Protein LTV1 homolog (LTV1) in Bos taurus

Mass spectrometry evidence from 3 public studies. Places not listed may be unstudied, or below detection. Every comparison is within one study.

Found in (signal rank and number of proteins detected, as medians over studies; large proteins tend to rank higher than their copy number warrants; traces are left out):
• myoblasts; #1800 of 4800 (1 study)
• MDBK cells (Bos taurus with Caprine alphaherpesvirus 1); #1500 of 3100 (1 study)
• MDBK cells; #1600 of 3100 (1 study)

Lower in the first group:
• conventional differentiation medium vs undifferentiated myoblasts in myoblast medium [primary bovine myoblast lines derived from skeletal muscle and expanded in culture]: 3.7x (n=2)

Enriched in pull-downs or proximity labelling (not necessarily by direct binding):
• anti-alpha4s pull-down vs OX8 control antibody pull-down [immunoprecipitates from bovine testis]: 11x (n=4)